MMS22L (Protein MMS22-like) in Homo sapiens

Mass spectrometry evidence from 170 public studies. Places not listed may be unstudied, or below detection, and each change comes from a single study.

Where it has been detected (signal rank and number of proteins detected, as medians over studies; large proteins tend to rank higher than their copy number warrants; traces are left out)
UM-UC-3 cells: #980 of 5200 (1 study)
MEG-01 cells: #1500 of 7400 (1 study)
LM2 cells: #1600 of 7400 (1 study)
D283 Med cells: #2100 of 9600 (1 study)
NALM-6 cells: #2200 of 8100 (1 study)
cultured breast cell line: #2100 of 6900 (1 study)
Flp-In 293 cells: #2800 of 7700 (1 study)
HL-60 cells: #2400 of 5400 (3 studies, 1900 to 3700)
MOLM-13 cells: #2800 of 6600 (2 studies, 2100 to 3500)
SNU-C5 cells (Homo sapiens with Escherichia coli): #3300 of 9100 (1 study)
SNU-C5 cells: #3200 of 8000 (1 study)
trophectoderm-like cells: #3400 of 8600 (1 study)
U2OS cells: #3600 of 8300 (4 studies, 2100 to 5500)
THP-1 cells: #3100 of 6100 (4 studies, 2000 to 3800)
SK-MEL-28 cells: #4200 of 11000 (1 study)
AML cells: #3200 of 6200 (2 studies, 2000 to 4400)
22Rv1 cells: #3600 of 7300 (1 study)
OCI-Ly1 cells: #3800 of 7900 (1 study)
K562 cells: #3600 of 7300 (8 studies, middle half 2300 to 4700)
HEK293 cells: #3800 of 7700 (16 studies, middle half 2900 to 4500)
MDA-MB-231-LM2 cells: #3200 of 5600 (1 study)
K029A cells: #3400 of 6300 (1 study)
DLD-1 cells: #4200 of 9300 (2 studies, 4000 to 4300)
MM.1S cells: #3800 of 7600 (2 studies, 3100 to 4600)
KBM-7 cells: #3800 of 7500 (1 study)
A375 cells: #3900 of 7900 (2 studies, 2700 to 5100)
H1299 cells: #3900 of 7500 (2 studies, 3600 to 4100)
iPSC-derived cardiomyocytes: #4300 of 8600 (2 studies, 2400 to 6200)
cervical squamous cell carcinoma cells: #3700 of 6300 (1 study)
HT-1080 cells: #4300 of 8500 (2 studies, 4200 to 4500)
SK-MEL-2 cells: #4300 of 8000 (1 study)
T-REx-293 cells: #4500 of 8900 (1 study)
Flp-In T-REx 293 cells: #4400 of 8300 (1 study)
TIG-3 cells: #3900 of 6700 (1 study)
THP-1 macrophages (Homo sapiens with Vaccinia virus): #4100 of 7200 (1 study)
HEK293 Flp-In cells: #4500 of 8400 (1 study)
MDA-MB-468 cells: #4000 of 6700 (3 studies, 3700 to 4200)
HEK293T cells: #4200 of 7300 (11 studies, middle half 4100 to 4500)
embryoid bodies: #4800 of 9500 (1 study)
MV4-11 cells: #4000 of 6700 (3 studies, 2500 to 4600)
MDA-MB-231 cells: #4300 of 7700 (7 studies, 2900 to 6200)
MCF10A cells: #4300 of 7500 (2 studies, 3600 to 4900)
U937 cells: #4200 of 7300 (1 study)
lymphoma cell lines: #4800 of 9100 (1 study)
OE33 cells: #3700 of 5500 (1 study)
HT-29 cells: #4800 of 9100 (3 studies, 1800 to 5000)
prostate cancer cells: #5000 of 9600 (1 study)
HaCaT cells (Homo sapiens with Human alphaherpesvirus 1): #4200 of 6600 (1 study)
induced pluripotent stem cells: #5000 of 9600 (3 studies, 4900 to 6300)
Jurkat cells: #4500 of 7600 (6 studies, 3000 to 5700)
1321N1 cells: #5300 of 11000 (1 study)
NCI-H2030 cells: #4600 of 7900 (1 study)
SH-SY5Y cells: #5000 of 9400 (4 studies, 4100 to 5400)
A549 cells: #4700 of 8300 (4 studies, 4200 to 6400)
THP-1 macrophages: #4400 of 7100 (1 study)
HaCaT cells: #4800 of 8400 (3 studies, 4400 to 5700)
BLM cells: #4600 of 7700 (1 study)
CD4+ T cells: #4600 of 7700 (2 studies)
JJN-3 cells: #4800 of 8400 (1 study)
MEL202 R625G-DEG cells: #4700 of 7900 (1 study)
LS180 cells: #5500 of 11000 (1 study)
SEM cells: #4900 of 8100 (1 study)
OV81.2 cells: #4600 of 7200 (1 study)
LPS141 cells: #4900 of 8200 (1 study)
Merkel cell carcinoma xenograft tumor (Homo sapiens with Mus musculus): #5600 of 11000 (1 study)
NCI-H1975 cells: #4800 of 7900 (1 study)
TEX cells: #4500 of 6800 (1 study)
NCI-H929 cells: #5000 of 8500 (1 study)
HCT116 cells: #4700 of 7500 (10 studies, middle half 3500 to 5000)
MelJuSo cells: #4500 of 6700 (1 study)
PC-3 cells: #5200 of 9000 (1 study)
fibroblasts: #4800 of 7600 (1 study)
A431 cells: #4900 of 7900 (1 study)
HepG2 cells: #5100 of 8400 (4 studies, 2800 to 5600)
Huh7 cells: #5500 of 9800 (3 studies, 4900 to 6000)
SaOS-2 cells: #4700 of 7000 (1 study)
HAP1 cells: #5200 of 8100 (4 studies, 3500 to 5900)
WM239A cells: #4900 of 7200 (1 study)
OVCAR-3 cells: #5400 of 8700 (2 studies, 4700 to 6100)
NCI-H1568 cells: #4900 of 7200 (1 study)
KYSE-270 cells: #5300 of 8300 (1 study)
COR-L24 cells: #5400 of 8500 (1 study)
PANC-1 cells: #5400 of 8200 (2 studies, 4800 to 6000)
SU.86.86 cells: #5400 of 7900 (1 study)
MCF7 cells: #5700 of 8600 (3 studies, 2300 to 6100)
NCI-H660 cells: #6000 of 9500 (1 study)
SW480 cells: #5800 of 8800 (2 studies, 5400 to 6100)
LNCaP cells: #5800 of 8800 (1 study)

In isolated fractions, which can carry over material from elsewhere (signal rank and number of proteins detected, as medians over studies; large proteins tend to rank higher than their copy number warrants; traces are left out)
angular gyrus, sarkosyl-insoluble fraction: #89 of 4000 (1 study)
Jurkat cells, extracellular vesicles: #560 of 3600 (1 study)

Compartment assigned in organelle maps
nucleus: NCI-H1568 cells, NCI-H1975 cells, NCI-H2009 cells, NCI-H727 cells, Flp-In 293 cells, HEK293 cells
nucleosol: HCC827 cells, MCF7 cells, NCI-H322 cells

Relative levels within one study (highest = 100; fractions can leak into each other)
CAL-51 cells 100, BT-20 cells 72, SUM149PT cells 70, HCC1143 cells 67, down to HCC1419 cells 50

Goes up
22Rv1 prostate cancer cells vs benign RWPE-1 cells, both in MEM [human 22Rv1 prostate cancer cells vs human RWPE-1 benign prostate epithelial cells]: 1.6x (n=3)
gemcitabine (20 nM, 24 h) vs untreated [human A375 melanoma cells]: 1.6x (n=3)
EBV infection (4 days) vs uninfected [primary B cells isolated from human peripheral blood and cultured]: 3.2x (n=3)
EBV infection (7 days) vs uninfected [primary B cells isolated from human peripheral blood and cultured]: 2.5x (n=3)
EBV infection (14 days) vs uninfected [primary B cells isolated from human peripheral blood and cultured]: 2.2x (n=3)
EBV infection (28 days) vs uninfected [primary B cells isolated from human peripheral blood and cultured]: 2.1x (n=3)
squamous cell carcinoma vs adenocarcinoma [early-stage non-small cell lung cancer tumours]: 1.6x (n=32)
large cell carcinoma vs adenocarcinoma [early-stage non-small cell lung cancer tumours]: 1.3x (n=22)
large cell neuroendocrine carcinoma vs adenocarcinoma [early-stage non-small cell lung cancer tumours]: 2.1x (n=10)
long-term estrogen-deprived (LTED) vs parental, both serum-starved and unstimulated [human MCF7 breast cancer cells]: 1.8x (n=3)
Semliki Forest virus infection vs mock [human THP-1 cells]: quantified only in SFV infected (n=4)
MVA infection (12 h) vs mock-infected (12 h) [PMA-differentiated human THP-1 macrophages]: 1.6x (n=2)
MVA infection with cytosine arabinoside (12 h) vs mock-infected (12 h) [PMA-differentiated human THP-1 macrophages]: 1.6x (n=2)

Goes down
6 Gy irradiation (48 h) vs untreated, in PBRM1 knockout cells [human 1BR3-hTERT immortalized fibroblasts]: 2x (n=2)
cisplatin vs dimethylformamide vehicle [human A549 lung carcinoma cells]: 1.6x (n=5)
20 µM E2 vs untreated [human BT474 breast cancer cells]: 3.1x (n=4)
3 µM Compound X (18 h) vs DMSO vehicle [primary human intrahepatic cholangiocytes grown in culture]: 1.8x (n=3)
covalent PIN1 inhibitor CL41 vs DMSO [cultured human cells]: 1.3x (n=2)
CB039 (24 h) vs DMSO [human HCT-116 colon cancer cells]: 1.8x (n=4)
CB093 (24 h) vs DMSO [human HCT-116 colon cancer cells]: 1.5x (n=4)
auxin-induced UPF1 depletion (24 h) vs DMSO [human HCT116 cells with auxin-inducible degron-tagged UPF1]: 1.5x (n=4)
NDUFB10 knockout vs wild type [human HEK293T cells]: 1.5x (n=3)
PHD2 and GSTP1 double knockout vs control [human HT29 colorectal cancer cells]: 1.7x (n=3)
replicative senescent vs proliferative [NP-40-insoluble fraction of human IMR90 lung fibroblasts]: 2.3x (n=4)
replicative senescent vs proliferative, both ATP-supplemented [NP-40-insoluble fraction of human IMR90 lung fibroblasts]: 2.8x (n=4)
replicative senescent vs proliferative [total lysate of human IMR90 lung fibroblasts]: 1.9x (n=4)
Inflachromene (5 days) vs untreated [proliferative early-passage human IMR90 lung fibroblasts]: quantified only in untreated (n=3)
DMAG-17 (3 days) vs untreated [proliferative early-passage human IMR90 lung fibroblasts]: quantified only in untreated (n=3)
serum starvation (0.01% FBS, 1 day) vs complete medium [proliferative early-passage human IMR90 lung fibroblasts]: quantified only in untreated (n=3)
hydrogen peroxide (2 h, lysed 24 h later) vs untreated [proliferative early-passage human IMR90 lung fibroblasts]: 2.3x (n=3)
replicative senescence vs proliferative cells [human IMR90 lung fibroblasts]: 2.1x (n=4)
Ngn2-induced neurons (18 days) vs hiPSCs [human hiPSC-derived Ngn2-induced neurons vs human hiPSCs]: 3.7x (n=2)
day 8 vs day 0 of neuronal differentiation [H9 human embryonic stem cells differentiating into induced neurons by NGN2 induction]: 1.4x (n=2)
day 10 vs day 0 of neuronal differentiation [H9 human embryonic stem cells differentiating into induced neurons by NGN2 induction]: 1.4x (n=2)
day 12 vs day 0 of neuronal differentiation [H9 human embryonic stem cells differentiating into induced neurons by NGN2 induction]: 1.4x (n=2)
day 7 of neuronal induction vs undifferentiated iPSCs [human iPSC-derived cells carrying doxycycline-inducible NGN2, cultured feeder-free]: quantified only in iPSC (n=3)
day 60 vs day 5 of maturation, cTnC D65A mutant [human iPSC-derived cardiomyocytes]: quantified only in D65A day 5 (n=3)
day 17 of differentiation vs day 0 [human induced pluripotent stem cells differentiated into keratinocytes in culture]: 1.6x (n=5)
day 14 of neuronal differentiation vs undifferentiated iPSCs [human KOLF2.1J iPSCs differentiated into neurons in culture]: 3500x (n=5)
day 7 of differentiation vs day 0 iPSCs [human Ff-I01 iPSCs differentiated into hepatocyte-like cells in 2D culture]: 1.7x (n=3)
day 9 of differentiation vs day 0 iPSCs [human Ff-I01 iPSCs differentiated into hepatocyte-like cells in 2D culture]: 2x (n=3)
day 11 of differentiation vs day 0 iPSCs [human Ff-I01 iPSCs differentiated into hepatocyte-like cells in 2D culture]: 2.4x (n=3)
day 13 of differentiation vs day 0 iPSCs [human Ff-I01 iPSCs differentiated into hepatocyte-like cells in 2D culture]: 3.8x (n=3); this study has 2 more such comparisons
CTL019 CAR-T cells (3 days) vs no CAR-T cells, non-targeting control [human JeKo-1 mantle cell lymphoma cells with CRISPR activation]: 3.3x (n=3)
heat shock (0 h recovery) vs mock shock [NP-40-soluble proteins of human K562 cells]: 2.2x (n=3)
heat shock (1 h recovery) vs mock shock [NP-40-soluble proteins of human K562 cells]: 2x (n=3)
MALAT1 knockdown vs negative control [human LM3 hepatocellular carcinoma cells]: quantified only in control (n=3)
compound T (48 h) vs DMSO [human LNCaP cells]: 1.5x (n=3)
palbociclib (7 days) vs DMSO, in serum-containing medium [human MDA-MB-231 breast cancer cells]: 1.7x (n=2)
palbociclib (7 days) vs DMSO, serum-free medium for the last 24 h [human MDA-MB-231 breast cancer cells]: 1.6x (n=3)
palbociclib (24 h) vs DMSO [human MM.1S multiple myeloma cells]: 1.4x (n=2)
DNMT3L knockout vs wild type [chromatin-enriched fraction of human H9 naive pluripotent stem cells]: 1.6x (n=3)
doxycycline-induced CDS2 knockout vs DMSO vehicle [human OMM2.5 uveal melanoma cells expressing Cas9 with a doxycycline-inducible CDS2 sgRNA]: 2.1x (n=3)
RMC-7977 (24 h) vs DMSO [human PANC-1 pancreatic cancer cells]: 1.6x (n=3)
RMC-7977 (168 h) vs DMSO [human PANC-1 pancreatic cancer cells]: 1.9x (n=3)
sotorasib (5 days) vs DMSO [human pancreatic ductal adenocarcinoma cells]: 1.6x (n=3)
compound T (48 h) vs DMSO [human PC3 cells]: 2x (n=3)
temozolomide for 6 days vs untreated [human U251 glioblastoma cells under continuous temozolomide treatment]: 2x (n=5)
temozolomide for 10 days vs untreated [human U251 glioblastoma cells under continuous temozolomide treatment]: 1.6x (n=5)

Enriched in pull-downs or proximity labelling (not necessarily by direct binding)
E273T envelope pull-down vs control pull-down [anti-FLAG pull-downs from human HaCaT keratinocytes expressing FLAG-tagged dengue virus envelope protein]: quantified only in HaCaT E273T (n=3)
nucleosome pull-down vs empty beads [streptavidin-bead pull-downs from human HEK293T cell lysate]: quantified only in nucleosome (n=3)
chromatosome (unmodified H1.2) pull-down vs empty beads [streptavidin-bead pull-downs from human HEK293T cell lysate]: quantified only in chromatosome unmodified (n=3)
MAFG miniTurbo pull-down (DMSO) vs NLS-miniTurbo control [streptavidin pull-downs of biotinylated proteins from human HEK293T cells expressing miniTurbo fusions]: quantified only in MAFG DMSO (n=2)
EV RNA-tagged pull-down vs control, 3 h co-incubation [RNA-binding protein pull-downs from human Jurkat T cells co-incubated with EVs from RBE cells]: 3.7x (n=3)

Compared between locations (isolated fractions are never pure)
membrane/organelle fraction vs cytosol, resting cells [Homo sapiens CD4+ T cells]: 1.6x lower (n=3)
nuclear fraction vs cytoplasmic fraction [Homo sapiens HEK293F cells]: quantified only in nucleus input (n=4)